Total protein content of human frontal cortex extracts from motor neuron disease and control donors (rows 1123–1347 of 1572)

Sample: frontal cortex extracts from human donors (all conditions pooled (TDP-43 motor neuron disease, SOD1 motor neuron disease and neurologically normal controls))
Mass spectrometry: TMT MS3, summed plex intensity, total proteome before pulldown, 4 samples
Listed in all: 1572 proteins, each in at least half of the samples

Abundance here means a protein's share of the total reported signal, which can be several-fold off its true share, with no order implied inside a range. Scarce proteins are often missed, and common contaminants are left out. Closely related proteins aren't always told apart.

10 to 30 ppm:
ABLIM2/ABLIM3 (Actin-binding LIM protein 2); ACAA1 (3-ketoacyl-CoA thiolase, peroxisomal); ACADM (Medium-chain specific acyl-CoA dehydrogenase, mitochondrial); ACADS (Short-chain specific acyl-CoA dehydrogenase, mitochondrial); ACP1 (Low molecular weight phosphotyrosine protein phosphatase); ACTR3B/ACTR3C (Actin-related protein 3B); ADAM22 (Disintegrin and metalloproteinase domain-containing protein 22); ADK (Adenosine kinase); AGL (Glycogen debranching enzyme); AIFM1 (Apoptosis-inducing factor 1, mitochondrial); ANXA3 (Annexin A3); AP3B2 (AP-3 complex subunit beta-2); AP3S1 (AP-3 complex subunit sigma-1); APOA2 (Apolipoprotein A-II); APPL1 (DCC-interacting protein 13-alpha); ARHGEF7 (Rho guanine nucleotide exchange factor 7); ARL8A (ADP-ribosylation factor-like protein 8A); ARPC4 (Actin-related protein 2/3 complex subunit 4); ASS1 (Argininosuccinate synthase); ATOX1 (Copper transport protein ATOX1); ATP1B3 (Sodium/potassium-transporting ATPase subunit beta-3); ATP6V0C (V-type proton ATPase 16 kDa proteolipid subunit c); ATP8A1 (Phospholipid-transporting ATPase IA); ATXN10 (Ataxin-10); BANF1 (Barrier-to-autointegration factor); BCAT1 (Branched-chain-amino-acid aminotransferase, cytosolic); BCL2L13 (Bcl-2-like protein 13); BLMH (Bleomycin hydrolase); BTBD8 (BTB/POZ domain-containing protein 8).
BTF3 (Transcription factor BTF3); BTF3L4 (Transcription factor BTF3 homolog 4); CAB39L (Calcium-binding protein 39-like); CAMK1D/CAMK1 (Calcium/calmodulin-dependent protein kinase type 1D); CAMK2B (Calcium/calmodulin-dependent protein kinase type II subunit beta); CAMKV (CaM kinase-like vesicle-associated protein); CBX1 (Chromobox protein homolog 1); CELF2 (CUGBP Elav-like family member 2); CHGB (Secretogranin-1); CLIC1 (Chloride intracellular channel protein 1); CNTFR (Ciliary neurotrophic factor receptor subunit alpha); CORO1B (Coronin-1B); COX7A2 (Cytochrome c oxidase subunit 7A2, mitochondrial); COX7C (Cytochrome c oxidase subunit 7C, mitochondrial); CPLX1 (Complexin-1); CPT2 (Carnitine O-palmitoyltransferase 2, mitochondrial); CUL4B (Cullin-4B); CYB5R1 (NADH-cytochrome b5 reductase 1); CYRIA (CYFIP-related Rac1 interactor A); DBNL (Drebrin-like protein); DCTN4 (Dynactin subunit 4); DDX6 (Probable ATP-dependent RNA helicase DDX6); DIABLO (Diablo IAP-binding mitochondrial protein); DIP2B/DIP2A (Disco-interacting protein 2 homolog B); DLG3 (Disks large homolog 3); DMXL2 (DmX-like protein 2); DPP3 (Dipeptidyl peptidase 3); DST (Dystonin); DUT (Deoxyuridine 5'-triphosphate nucleotidohydrolase, mitochondrial).
DYNC1I2 (Cytoplasmic dynein 1 intermediate chain 2); ECI2 (Enoyl-CoA delta isomerase 2); EEF1D (Elongation factor 1-delta); EIF2S3/EIF2S3B (Eukaryotic translation initiation factor 2 subunit 3); EIF3A (Eukaryotic translation initiation factor 3 subunit A); EIF4E (Eukaryotic translation initiation factor 4E); EIF4G1 (Eukaryotic translation initiation factor 4 gamma 1); EIF5 (Eukaryotic translation initiation factor 5); ELAVL1 (ELAV-like protein 1); ELOB (Elongin-B); EPRS1 (Bifunctional glutamate/proline--tRNA ligase); FGF12/FGF14 (Fibroblast growth factor 12); FIS1 (Mitochondrial fission 1 protein); FLOT1 (Flotillin-1); FMNL2 (Formin-like protein 2); FNBP1 (Formin-binding protein 1); FNTA (Protein farnesyltransferase/geranylgeranyltransferase type-1 subunit alpha); GAD2 (Glutamate decarboxylase 2); GAS7 (Growth arrest-specific protein 7); GCSH (Glycine cleavage system H protein, mitochondrial); GGA1/GGA2/GGA3 (ADP-ribosylation factor-binding protein GGA1); GJA1 (Gap junction alpha-1 protein); GNA13 (Guanine nucleotide-binding protein subunit alpha-13); GNAS (Guanine nucleotide-binding protein G(s) subunit alpha isoforms short); GNB4 (Guanine nucleotide-binding protein subunit beta-4); GPC1 (Glypican-1); GSK3A (Glycogen synthase kinase-3 alpha); GSK3B (Glycogen synthase kinase-3 beta); GYG1 (Glycogenin-1).
H1-5 (Histone H1.5); HNMT (Histamine N-methyltransferase); HNRNPAB (Heterogeneous nuclear ribonucleoprotein A/B); HNRNPM (Heterogeneous nuclear ribonucleoprotein M); HPX (Hemopexin); HSD17B10 (3-hydroxyacyl-CoA dehydrogenase type-2); HSD17B12 (Very-long-chain 3-oxoacyl-CoA reductase); HSPB8 (Heat shock protein beta-8); IAH1 (Isoamyl acetate-hydrolyzing esterase 1 homolog); IRGQ (Immunity-related GTPase family Q protein); ISOC1 (Isochorismatase domain-containing protein 1); ISOC2 (Isochorismatase domain-containing protein 2); IST1 (IST1 homolog); ITGB1 (Integrin beta-1); KCTD12 (BTB/POZ domain-containing protein KCTD12); KIF21A (Kinesin-like protein KIF21A); KIF5B (Kinesin-1 heavy chain); KYAT3 (Kynurenine--oxoglutarate transaminase 3); LGALS3BP (Galectin-3-binding protein); LINGO1 (Leucine-rich repeat and immunoglobulin-like domain-containing nogo receptor-interacting protein 1); LRPAP1 (Alpha-2-macroglobulin receptor-associated protein); LRRC59 (Leucine-rich repeat-containing protein 59); LY6H (Lymphocyte antigen 6H); MACF1 (Microtubule-actin cross-linking factor 1, isoforms 1/2/3/4/5); MAP7D2 (MAP7 domain-containing protein 2); MCCC2 (Methylcrotonoyl-CoA carboxylase beta chain, mitochondrial); MCEE (Methylmalonyl-CoA epimerase, mitochondrial); ME2 (NAD-dependent malic enzyme, mitochondrial); MECP2 (Methyl-CpG-binding protein 2).
MGST3 (Glutathione S-transferase 3, mitochondrial); MMUT (Methylmalonyl-CoA mutase, mitochondrial); MPST (3-mercaptopyruvate sulfurtransferase); MRAS (Ras-related protein M-Ras); MTCH2 (Mitochondrial carrier homolog 2); MVP (Major vault protein); MYEF2 (Myelin expression factor 2); NACA (Nascent polypeptide-associated complex subunit alpha, muscle-specific form); NDUFA10 (NADH dehydrogenase [ubiquinone] 1 alpha subcomplex subunit 10, mitochondrial); NDUFA12 (NADH dehydrogenase [ubiquinone] 1 alpha subcomplex subunit 12); NDUFA2 (NADH dehydrogenase [ubiquinone] 1 alpha subcomplex subunit 2); NDUFA9 (NADH dehydrogenase [ubiquinone] 1 alpha subcomplex subunit 9, mitochondrial); NDUFS8 (NADH dehydrogenase [ubiquinone] iron-sulfur protein 8, mitochondrial); NECTIN1 (Nectin-1); NEO1 (Neogenin); NFS1 (Cysteine desulfurase); NFU1 (NFU1 iron-sulfur cluster scaffold homolog, mitochondrial); NIF3L1 (NIF3-like protein 1); NIPSNAP3A (Protein NipSnap homolog 3A); NPTXR (Neuronal pentraxin receptor); NQO1 (NAD(P)H dehydrogenase [quinone] 1); NUCB1 (Nucleobindin-1); OSBP (Oxysterol-binding protein 1); OSBPL1A (Oxysterol-binding protein-related protein 1); PABPC4 (Polyadenylate-binding protein 4); PACS1 (Phosphofurin acidic cluster sorting protein 1); PAFAH1B3 (Platelet-activating factor acetylhydrolase IB subunit alpha1); PAK2 (Serine/threonine-protein kinase PAK 2); PCCB (Propionyl-CoA carboxylase beta chain, mitochondrial).
PCDH1 (Protocadherin-1); PCDH9 (Protocadherin-9); PCP4 (Calmodulin regulator protein PCP4); PCP4L1 (Purkinje cell protein 4-like protein 1); PCYT2 (Ethanolamine-phosphate cytidylyltransferase); PDIA4 (Protein disulfide-isomerase A4); PDK2 ([Pyruvate dehydrogenase (acetyl-transferring)] kinase isozyme 2, mitochondrial); PDXP (Chronophin); PGM3 (Phosphoacetylglucosamine mutase); PGP (Glycerol-3-phosphate phosphatase); PHF24 (PHD finger protein 24); PICALM (Phosphatidylinositol-binding clathrin assembly protein); PITRM1 (Presequence protease, mitochondrial); PLCXD3 (PI-PLC X domain-containing protein 3); PLIN3 (Perilipin-3); PLXNA4 (Plexin-A4); PMPCA (Mitochondrial-processing peptidase subunit alpha); PMPCB (Mitochondrial-processing peptidase subunit beta); PPM1H (Protein phosphatase 1H); PPP2R5E (Serine/threonine-protein phosphatase 2A 56 kDa regulatory subunit epsilon isoform); PRXL2B (Prostamide/prostaglandin F synthase); PSMC3 (26S proteasome regulatory subunit 6A); PSMD11 (26S proteasome non-ATPase regulatory subunit 11); PSMD13 (26S proteasome non-ATPase regulatory subunit 13); PSMD4 (26S proteasome non-ATPase regulatory subunit 4); RAB1B/RAB1C (Ras-related protein Rab-1B); RAB5A (Ras-related protein Rab-5A); RAB8A (Ras-related protein Rab-8A); RAB8B (Ras-related protein Rab-8B).
RBBP9 (Serine hydrolase RBBP9); RO60 (RNA-binding protein RO60); RPA3 (Replication protein A 14 kDa subunit); RPL11 (Large ribosomal subunit protein uL5); RPL18 (Large ribosomal subunit protein eL18); RPL24 (Large ribosomal subunit protein eL24); RPS11 (Small ribosomal subunit protein uS17); RPS15A (Small ribosomal subunit protein uS8); RPS18 (Small ribosomal subunit protein uS13); RPS20 (Small ribosomal subunit protein uS10); S100A11 (Protein S100-A11); SBDS (Ribosome maturation protein SBDS); SCCPDH (Saccharopine dehydrogenase-like oxidoreductase); SEC14L2 (SEC14-like protein 2); SEC22B (Vesicle-trafficking protein SEC22b); SERPINB1/SERPINB8/SERPINB9/… (Leukocyte elastase inhibitor); SH3GLB1 (Endophilin-B1); SLC12A5 (Solute carrier family 12 member 5); SLC25A5 (ADP/ATP translocase 2); SNX6 (Sorting nexin-6); SORD (Sorbitol dehydrogenase); SRP9 (Signal recognition particle 9 kDa protein); SRSF1 (Serine/arginine-rich splicing factor 1); TARS1 (Threonine--tRNA ligase 1, cytoplasmic); TBCB (Tubulin-folding cofactor B); THOP1 (Thimet oligopeptidase); THYN1 (Thymocyte nuclear protein 1); TIMM10 (Mitochondrial import inner membrane translocase subunit Tim10); TKFC (Triokinase/FMN cyclase).
TRAP1 (Heat shock protein 75 kDa, mitochondrial); TTR (Transthyretin); TWF2/TWF1 (Twinfilin-2); U2AF2 (Splicing factor U2AF 65 kDa subunit); UBE2O ((E3-independent) E2 ubiquitin-conjugating enzyme); UGGT1 (UDP-glucose:glycoprotein glucosyltransferase 1); USO1 (General vesicular transport factor p115); USP7 (Ubiquitin carboxyl-terminal hydrolase 7); VAMP1 (Vesicle-associated membrane protein 1); VARS1 (Valine--tRNA ligase); VPS25 (Vacuolar protein-sorting-associated protein 25); WIPF2 (WAS/WASL-interacting protein family member 2).

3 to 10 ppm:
CRYZL1 (Quinone oxidoreductase-like protein 1); GNAZ (Guanine nucleotide-binding protein G(z) subunit alpha); NDUFA7 (NADH dehydrogenase [ubiquinone] 1 alpha subcomplex subunit 7); OGN (Mimecan); PCSK1 (Neuroendocrine convertase 1); PFAS (Phosphoribosylformylglycinamidine synthase); PSMD10 (26S proteasome non-ATPase regulatory subunit 10); RPL14 (Large ribosomal subunit protein eL14); SAA1/SAA2 (Serum amyloid A-1 protein); TIMM44 (Mitochondrial import inner membrane translocase subunit TIM44).